== Proteins co-purified with the GFP-tagged Kelch domain of Klhl13 from mouse embryonic stem cells ==

Klhl13 is an X-linked substrate adaptor for the Cullin 3 E3 ubiquitin ligase. Its Kelch domain, a beta-propeller, recognises the proteins to be ubiquitinated, while its BTB domain binds Cullin 3. To find its substrates, female mouse embryonic stem cells lacking endogenous Klhl13 were made to express either the GFP-tagged Kelch domain or GFP alone, and proteins captured with an anti-GFP antibody were compared. The cells were treated with the proteasome inhibitor MG132 beforehand so that short-lived substrates bound to the ligase would not be degraded.

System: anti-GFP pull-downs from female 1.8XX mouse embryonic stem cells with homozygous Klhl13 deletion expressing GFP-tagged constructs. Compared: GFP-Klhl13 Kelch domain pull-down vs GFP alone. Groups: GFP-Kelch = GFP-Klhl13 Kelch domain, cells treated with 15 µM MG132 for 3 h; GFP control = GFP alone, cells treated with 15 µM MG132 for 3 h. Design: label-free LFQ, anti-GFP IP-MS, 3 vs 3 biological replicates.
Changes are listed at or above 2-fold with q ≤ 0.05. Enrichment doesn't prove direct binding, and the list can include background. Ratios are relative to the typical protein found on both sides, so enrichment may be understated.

Of 750 proteins compared, 9 were enriched.

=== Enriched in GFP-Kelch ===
Cct5 (T-complex protein 1 subunit epsilon): 460x, 3/3 agree, q=0.0003; Cct6a (T-complex protein 1 subunit zeta): 410x, 3/3 agree, q=0.0005; Cct2 (T-complex protein 1 subunit beta): 260x, 3/3 agree, q=0.0003; Cct8 (T-complex protein 1 subunit theta): 180x, 3/3 agree, q=0.002; Cct3 (T-complex protein 1 subunit gamma): 160x, 3/3 agree, q=0.0003; Klhl13 (Kelch-like protein 13): 95x, 3/3 agree, q=0.0008; Tcp1 (T-complex protein 1 subunit alpha): 71x, 3/3 agree, q=0.0005; Cct4 (T-complex protein 1 subunit delta): 55x, 3/3 agree, q=0.0005.

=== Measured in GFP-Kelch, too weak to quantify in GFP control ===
Nudcd3 (NudC domain-containing protein 3): 3/3 replicates.

Seven subunits of the chaperonin TRiC/CCT dominate the enriched proteins. This chaperonin is known to fold beta-propeller domains such as Kelch repeats, so these subunits more likely reflect folding of the overexpressed construct than ubiquitination targets. Nudcd3, a cochaperone already known to bind Klhl13, was detected in the Kelch domain pull-downs but not in the GFP controls.